**Homo sapiens Plexin-A3 (PLXNA3)**

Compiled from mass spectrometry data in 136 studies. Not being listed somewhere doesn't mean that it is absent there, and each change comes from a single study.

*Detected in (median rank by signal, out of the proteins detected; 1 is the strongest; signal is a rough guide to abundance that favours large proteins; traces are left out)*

* T-REx-293 cells [no. 560 of 8900 (1 study)]
* testis [no. 400 of 2000 (1 study)]
* MRC-5 cells [no. 810 of 5900 (1 study)]
* MRC-5 cells (Homo sapiens with Simian adenovirus Y25 with Severe acute respiratory syndrome coronavirus 2) [no. 940 of 5900 (1 study)]
* chorionic villi [no. 520 of 1500 (1 study)]
* iPSC-derived neural cells [no. 1200 of 8300 (1 study)]
* iPSC-derived neural stem cells (Homo sapiens with Zika virus) [no. 600 of 1500 (1 study)]
* iPSC-derived neuronal cells [no. 1800 of 7600 (1 study)]
* iPSC-derived neural stem cells [no. 820 of 1500 (1 study)]
* SaOS-2 cells [no. 1800 of 7000 (1 study)]
* decidua [no. 940 of 1900 (1 study)]
* cerebrospinal fluid [no. 700 of 1000 (1 study)]
* iPSC-derived neural stem cells (Homo sapiens with Dengue virus) [no. 850 of 1500 (1 study)]
* induced neurons [no. 1800 of 6700 (4 studies, 930 to 3300)]
* pluripotent stem cell-derived neurons [no. 1600 of 4100 (1 study)]
* parietal cortex [no. 1600 of 3700 (1 study)]
* coronary artery smooth muscle cells [no. 1800 of 4000 (1 study)]
* medulloblastoma tumor [no. 2700 of 8300 (1 study)]
* astrocytes [no. 2200 of 5600 (1 study)]
* iPSC-derived astrocytes (Homo sapiens with JC polyomavirus) [no. 2600 of 7600 (1 study)]
* brain [no. 2000 of 3800 (1 study)]
* iPSC-derived cortical neurons [no. 2300 of 5500 (2 studies, 520 to 4100)]
* BJ fibroblasts [no. 1600 of 2500 (1 study)]
* astrocytes (Homo sapiens with Human immunodeficiency virus 1 with Severe acute respiratory syndrome coronavirus 2) [no. 2400 of 5600 (1 study)]
* medulloblastoma [no. 2800 of 7700 (2 studies, 2700 to 3000)]
* NT2-D1 cells [no. 2300 of 5000 (1 study)]
* astrocytes (Homo sapiens with Severe acute respiratory syndrome coronavirus 2) [no. 2500 of 5600 (1 study)]
* adrenal gland [no. 2700 of 6300 (1 study)]
* temporal lobe [no. 2100 of 3800 (1 study)]
* TIG-3 cells [no. 2800 of 6700 (1 study)]
* iPSC-derived neurons [no. 2800 of 6800 (4 studies, 2800 to 3600)]
* COR-L24 cells [no. 3200 of 8500 (1 study)]
* NB1 cells [no. 3100 of 6700 (1 study)]
* D283 Med cells [no. 3800 of 9600 (1 study)]
* frontal cortex [no. 2400 of 3700 (1 study)]
* cortical organoids [no. 2900 of 5500 (2 studies, 2800 to 3100)]
* dermal fibroblasts [no. 3000 of 5900 (3 studies, 2500 to 3800)]
* BT-549 cells [no. 3500 of 7000 (1 study)]
* brain organoids (Homo sapiens with Oropouche virus) [no. 3100 of 5200 (1 study)]
* occipital cortex [no. 2700 of 3800 (1 study)]
* glioblastoma [no. 3900 of 8300 (2 studies, 3400 to 4500)]
* proximal tubular epithelial cells [no. 3500 of 6400 (1 study)]
* ARPE-19 cells [no. 4100 of 8300 (1 study)]
* iPSC-derived dopaminergic neurons [no. 4200 of 8800 (1 study)]
* mammary xenograft tumor (Homo sapiens with Mus musculus) [no. 4100 of 8100 (1 study)]
* cerebral organoids [no. 3700 of 6500 (4 studies, 1600 to 4600)]
* T47D cells [no. 4000 of 6900 (1 study)]
* HFFF-TERT fibroblasts (Homo sapiens with human cytomegalovirus) [no. 4200 of 7300 (1 study)]
* MCF7 cells [no. 4200 of 7300 (4 studies, 270 to 5200)]
* kidney tubular epithelial cells [no. 4700 of 9200 (1 study)]
* MCF7 and T47D cells [no. 4200 of 7400 (1 study)]
* prefrontal cortex [no. 4500 of 8500 (1 study)]
* valve interstitial cells [no. 4400 of 7600 (1 study)]
* mesenchymal stem cells [no. 4000 of 6300 (1 study)]
* cancer-associated fibroblasts [no. 4000 of 6400 (1 study)]
* cultured adipocytes [no. 4000 of 6000 (1 study)]
* PANC-1 cells [no. 4600 of 7800 (1 study)]
* blood outgrowth endothelial cells [no. 4800 of 8300 (1 study)]
* lentoid bodies [no. 5000 of 8700 (1 study)]
* Mast97 cells [no. 5200 of 8700 (1 study)]
* iPSC-derived astrocytes [no. 4600 of 6800 (2 studies, 4500 to 4700)]
* SH-SY5Y cells [no. 5400 of 9000 (4 studies, 3800 to 6400)]
* glioma stem cells [no. 4800 of 7000 (1 study)]
* U2OS cells [no. 5400 of 8700 (1 study)]
* IMR-90 cells [no. 5000 of 7500 (1 study)]
* MDA-MB-231 cells [no. 5600 of 9300 (3 studies, 2800 to 6200)]
* Merkel cell carcinoma xenograft tumor (Homo sapiens with Mus musculus) [no. 6100 of 11000 (1 study)]
* lung endothelial cells [no. 5500 of 8500 (1 study)]
* cardiac endothelial cells [no. 5500 of 8400 (1 study)]
* MAST109 cells [no. 5600 of 8700 (1 study)]
* Calu-3 cells [no. 5100 of 7400 (1 study)]
* KCNR cells [no. 5700 of 8700 (1 study)]
* liver endothelial cells [no. 5700 of 8400 (1 study)]
* iPSC-derived macrophages [no. 6100 of 9100 (1 study)]
* HEK293 cells [no. 6000 of 8700 (5 studies, 4900 to 6900)]
* kidney endothelial cells [no. 5900 of 8500 (1 study)]
* MDA-MB-468 cells [no. 6800 of 11000 (1 study)]
* foreskin fibroblasts [no. 6200 of 9000 (1 study)]
* LS180 cells [no. 7400 of 11000 (1 study)]
* Huh7 cells [no. 7500 of 11000 (1 study)]

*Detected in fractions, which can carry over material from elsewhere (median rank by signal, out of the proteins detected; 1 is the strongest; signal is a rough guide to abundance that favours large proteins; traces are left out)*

* HFFF-TERT fibroblasts, cell surface [no. 140 of 1900 (2 studies, 110 to 170)]
* pancreatic stellate cells, cell surface [no. 260 of 1800 (1 study)]
* plasma cells, cell surface [no. 400 of 3500 (1 study)]
* N/TERT keratinocytes, cell surface [no. 570 of 2800 (1 study)]
* iPSC-derived astrocytes, extracellular vesicles [no. 720 of 3600 (1 study)]
* BEL-1 cells, cell surface [no. 590 of 2300 (1 study)]
* iPSC-derived motor neurons, synaptosomes [no. 710 of 3300 (1 study)]
* iPSC-derived astrocytes, extracellular vesicles (Homo sapiens with JC polyomavirus) [no. 830 of 3600 (1 study)]

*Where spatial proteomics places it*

* plasma membrane [U2OS cells, HFFF2 cells, iNeurons]
* endoplasmic reticulum (UniProt gives cell membrane) [SGBS adipocytes]

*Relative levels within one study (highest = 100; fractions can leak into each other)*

* central nervous system cancer cell lines 100, bone cancer cell lines 92, breast cancer cell lines 86, soft tissue cancer cell lines 82, down to haematopoietic and lymphoid cancer cell lines 33
* HCC1187 cells 100, MCF7 cells 61, HCC1569 cells 56, LCC2 cells 54, down to HCC1937 cells 32
* MCF7 cells 100, HCC1419 cells 92, SUM149PT cells 72, MDA-MB-157 cells 67, down to CAL-51 cells 37
* MDA-MB-453 cells 100, HCC2157 cells 52, MDA-MB-231 cells 48, SUM185PE cells 45, down to HCC1937 cells 30
* BEL-1 cells cell surface 100, REH cells cell surface 80, SEM cells cell surface 62, TOM-1 cells cell surface 47, down to BV-173 cells cell surface 8
* ALL-PO cells 100, SEM cells 77, Kasumi-10 cells 61, Kasumi-2 cells 61, down to MOLT-14 cells 18
* COR-L24 cells 100, TT cells 3, KYSE-270 cells 2
* fractions of HEK293T cells: SEC61b-positive ER membrane vesicles 100, microsomes 27, whole 13

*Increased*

* gefitinib (48 h) vs untreated, both with control siRNA, in human A431 epidermoid carcinoma cells: 1.6× (n=3)
* doxycycline-induced EWSR1-FLI1 knockdown vs untreated, in human CHLA-10 Ewing sarcoma cells with doxycycline-inducible EWSR1-FLI1 shRNA: 2× (n=3)
* cortical organoids (IDMA medium) vs undifferentiated iPSCs, in 10-week cortical organoids differentiated from human induced pluripotent stem cells vs human induced pluripotent stem cells (UCLiOO017-A-1 line): quantified only in IDMA organoid (n=3)
* cortical organoids (BrainPhys medium) vs undifferentiated iPSCs, in 10-week cortical organoids differentiated from human induced pluripotent stem cells vs human induced pluripotent stem cells (UCLiOO017-A-1 line): quantified only in BrainPhys organoid (n=3)
* FBL knockdown vs scrambled control, 48 h, in cultured human cells: 1.5× (n=3)
* FBL knockdown vs scrambled control, 96 h, in cultured human cells: 1.6× (n=3)
* 14 days of differentiation (PBS) vs undifferentiated, in human neural stem cells differentiated in culture for 14 days vs human neural stem cells in culture: 3.1× (n=3)
* rosiglitazone vs solvent control, in adipocytes differentiated in culture from stromal vascular fraction cells of human subcutaneous adipose tissue: 2.3× (n=7)
* gefitinib-resistant HCC827/GR vs parental HCC827, in human HCC827 lung adenocarcinoma cells: 2.9× (n=3)
* auxin-induced UPF1 depletion (12 h) vs DMSO, in human HCT116 cells with auxin-inducible degron-tagged UPF1: 2.3× (n=3)
* auxin-induced UPF1 depletion (15 h) vs DMSO, in human HCT116 cells with auxin-inducible degron-tagged UPF1: 1.5× (n=5)
* auxin-induced UPF1 depletion (18 h) vs DMSO, in human HCT116 cells with auxin-inducible degron-tagged UPF1: 1.9× (n=5)
* auxin-induced UPF1 depletion (24 h) vs DMSO, in human HCT116 cells with auxin-inducible degron-tagged UPF1: 3.4× (n=4)
* AOX expression in COX6B1 knockout vs COX6B1 knockout, in human HEK293 cells: 2.1× (n=3)
* ATP5F1B knockout vs wild type, in human HEK293 cells: 1.9× (n=3)
* LYSET knockout vs wild type, in lysosomes purified from human HEK293T cells: 7.1× (n=3)
* Ngn2-induced neurons (18 days) vs hiPSCs, in human hiPSC-derived Ngn2-induced neurons vs human hiPSCs: 13× (n=2)
* day 1 vs day 0 of neuronal differentiation, in H9 human embryonic stem cells differentiating into induced neurons by NGN2 induction: 1.5× (n=2)
* day 2 vs day 0 of neuronal differentiation, in H9 human embryonic stem cells differentiating into induced neurons by NGN2 induction: 2.8× (n=2)
* day 4 vs day 0 of neuronal differentiation, in H9 human embryonic stem cells differentiating into induced neurons by NGN2 induction: 2.9× (n=2)
* day 6 vs day 0 of neuronal differentiation, in H9 human embryonic stem cells differentiating into induced neurons by NGN2 induction: 6.4× (n=2); this study has 3 more such comparisons
* day 7 of neuronal induction vs undifferentiated iPSCs, in human iPSC-derived cells carrying doxycycline-inducible NGN2, cultured feeder-free: 16× (n=3)
* day 14 of neuronal induction vs undifferentiated iPSCs, in human iPSC-derived cells carrying doxycycline-inducible NGN2, cultured feeder-free: 22× (n=3)
* day 60 vs day 5 of maturation, cTnC D65A mutant, in human iPSC-derived cardiomyocytes: 7.6× (n=3)
* day 3 of neuronal differentiation vs undifferentiated iPSCs, in human KOLF2.1J iPSCs differentiated into neurons in culture: 130× (n=5)
* day 7 of neuronal differentiation vs undifferentiated iPSCs, in human KOLF2.1J iPSCs differentiated into neurons in culture: 690× (n=5)
* day 10 of neuronal differentiation vs undifferentiated iPSCs, in human KOLF2.1J iPSCs differentiated into neurons in culture: 460× (n=5)
* day 14 of neuronal differentiation vs undifferentiated iPSCs, in human KOLF2.1J iPSCs differentiated into neurons in culture: 570× (n=5); this study has 2 more such comparisons
* day 5 vs day 3 of doxycycline-induced NGN3 differentiation, in human NGN3-inducible iPSC-derived neurons (NGN3m line) differentiated in culture: 16× (n=3)
* day 4 of differentiation vs day 0 iPSCs, in human Ff-I01 iPSCs differentiated into hepatocyte-like cells in 2D culture: 2.1× (n=2)
* day 7 of differentiation vs day 0 iPSCs, in human Ff-I01 iPSCs differentiated into hepatocyte-like cells in 2D culture: 1.9× (n=3)
* day 9 of differentiation vs day 0 iPSCs, in human Ff-I01 iPSCs differentiated into hepatocyte-like cells in 2D culture: 3.3× (n=3)
* day 11 of differentiation vs day 0 iPSCs, in human Ff-I01 iPSCs differentiated into hepatocyte-like cells in 2D culture: 6.1× (n=3); this study has 3 more such comparisons
* differentiation day 4 (96 h) vs proliferating myoblasts (day -1), in immortalized human KM155C25 skeletal muscle satellite cells: 1.3× (n=3)
* day 15 of differentiation vs day 0, wild type, in human LUHMES cells differentiated towards neurons in culture: quantified only in WT day 15 (n=3)
* STARD7 shRNA knockdown vs control shRNA, in human MCF7 breast cancer cells: 2.7× (n=3)
* long-term estrogen-deprived (LTED) vs parental, both serum-starved and unstimulated, in human MCF7 breast cancer cells: 2.2× (n=3)
* long-term estrogen-deprived (LTED) cells in their own estrogen-free medium vs parental cells in normal medium, in human MCF7 breast cancer cells: 3.7× (n=3)
* long-term estrogen deprivation vs parental regular medium, in human MCF7 breast cancer cells: 3.9× (n=3)
* palbociclib (7 days) vs DMSO, in serum-containing medium, in human MDA-MB-231 breast cancer cells: 2.3× (n=2)
* palbociclib (7 days) vs DMSO, serum-free medium for the last 24 h, in human MDA-MB-231 breast cancer cells: 1.9× (n=3)
* day 3 vs day 0 of neuronal induction, 2D culture, in human ReNcell neural stem cells differentiated into neurons: 3.7× (n=2)
* day 8 vs day 0 of neuronal induction, 2D culture, in human ReNcell neural stem cells differentiated into neurons: 3.4× (n=2)
* day 18 vs day 0 of neuronal induction, 2D culture, in human ReNcell neural stem cells differentiated into neurons: 2.7× (n=2)
* day 3 vs day 0 of neuronal induction, 3D culture, in human ReNcell neural stem cells differentiated into neurons: 1.7× (n=2); this study has 2 more such comparisons
* differentiated vs undifferentiated, wild type, in human SH-SY5Y neuroblastoma cells: 3.2× (n=3)
* FT671 vs DMSO, undifferentiated, in human SH-SY5Y neuroblastoma cells: 3.1× (n=3)
* retinoic acid in 10% FBS for 6 days vs undifferentiated, in human SH-SY5Y neuroblastoma cells: 2.1× (n=3)
* differentiation for 10 days vs undifferentiated, wild type, in human SH-SY5Y neuroblastoma cells: 1.7× (n=3)
* MZ1-resistant vs parental, in human SUM159 breast cancer cells: 2× (n=4)
* reconditioning with whole blood vs decellularized, in tissue-engineered human veins: 1.3× (n=15)
* aging vs control, in human WI-38 fibroblast cells: 1.9×

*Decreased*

* adrenocortical tumour vs normal adrenal tissue, in adrenal gland tissue from children: 1.7× (n=32)
* SARS-CoV-2 infection (24 h) vs mock, in human Calu-3 cells: 1.3× (n=3)
* HSV-1 infection 36 h vs 0 h, in human gingival fibroblasts cultured in vitro: 1.9× (n=3)
* HSV-1 infection 48 h vs 0 h, in human gingival fibroblasts cultured in vitro: 1.5× (n=3)
* HSV-1 infection 72 h vs 0 h, in human gingival fibroblasts cultured in vitro: 1.8× (n=3)
* vaccinia virus infection (18 h) vs mock, in human HFFF-TERT fibroblasts, cell-surface glycoprotein enrichment: 1.5× (n=2)
* DMAG-17 (3 days) vs untreated, in proliferative early-passage human IMR90 lung fibroblasts: 3× (n=3)
* iPSC 201B7 vs parental dermal fibroblasts, in human induced pluripotent stem cells 201B7 vs human dermal fibroblasts HDF1388 in culture: quantified only in Fibroblasts (n=3)
* JC polyomavirus infection (day 21) vs mock infection, in small extracellular vesicles from the supernatant of human iPSC-derived astrocytes: 1.9× (n=4)
* JC polyomavirus infection (day 28) vs mock infection, in small extracellular vesicles from the supernatant of human iPSC-derived astrocytes: 2.4× (n=4)
* TNFα and IL-1β stimulation (14 days) vs unstimulated, in small extracellular vesicles from the supernatant of human iPSC-derived astrocytes: 1.8× (n=5)
* palbociclib (7 days) vs DMSO, in serum-free culture medium of human MDA-MB-231 breast cancer cells: 1.3× (n=3)
* ALKAL2 (24 h) vs untreated, in human NB1 neuroblastoma cells: 1.3× (n=2)
* compound T (48 h) vs DMSO, in human PC3 cells: 1.8× (n=3)
* JNJ-64619178 plus indisulam (96 h) vs DMSO, in human PSN1 pancreatic cancer cells: 1.8× (n=8)
* rosiglitazone vs DMSO (4 days), in in vitro differentiated human SGBS adipocytes: 1.8× (n=4)
* 10 µM TBBPA vs DMSO (4 days), in in vitro differentiated human SGBS adipocytes: 1.8× (n=4)
* 10 µM TBBPS vs DMSO (4 days), in in vitro differentiated human SGBS adipocytes: 1.6× (n=4)
* rosiglitazone vs DMSO (8 days), in in vitro differentiated human SGBS adipocytes: 2.2× (n=3); this study has 4 more such comparisons
* MVA infection (12 h) vs mock-infected (12 h), in PMA-differentiated human THP-1 macrophages: 2× (n=2)
* MVA infection with cytosine arabinoside (12 h) vs mock-infected (12 h), in PMA-differentiated human THP-1 macrophages: 2.1× (n=2)
* heat-inactivated MVA (12 h) vs mock-infected (12 h), in PMA-differentiated human THP-1 macrophages: 1.5× (n=2)

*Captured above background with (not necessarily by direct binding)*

* HA-calnexin pull-down vs HA tag alone, mock-infected, in anti-HA pull-downs from human A549 cells constitutively expressing HA-tagged proteins: quantified only in CNX mock (n=4)
* anti-PD-L1 proximity biotinylation pull-down vs IgG1 isotype control, in streptavidin pull-downs of surface proximity-biotinylated proteins from human BLM melanoma cells: quantified only in anti-PD-L1 (n=3)
* biotinylated glycoproteins vs non-biotinylated background, parental cells, in cell surface of human 293T cells: 74× (n=4)
* biotinylated glycoproteins vs non-biotinylated background, TECPR2 mutant cells, in cell surface of human 293T cells: 180× (n=4)
* TurboID-TMEM120A vs TurboID-NES, in streptavidin pull-downs from ER membrane fractions of human HEK293T cells treated with oleic acid: 5× (n=3)

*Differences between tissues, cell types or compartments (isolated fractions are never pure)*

* RS4;11 B-ALL cells vs EBV B lymphoblastoid cells, in Homo sapiens cell surface: 2.7× higher (n=3)

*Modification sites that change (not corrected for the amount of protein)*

* S1607 phosphorylation (P51805): DYRK1A(WT)-SFB overexpression vs parental, in human RPE-1 retinal pigment epithelial cells: 1.6× higher (n=4)
* S1607 phosphorylation (P51805): kinase-dead DYRK1A(K188R)-SFB vs wild-type DYRK1A-SFB overexpression, in human RPE-1 retinal pigment epithelial cells: 1.5× lower (n=4)
* T1590 phosphorylation (P51805): 10% serum (10 min) vs untreated, in human cardiac myocytes (HCM) in culture: 7.8× lower (n=4)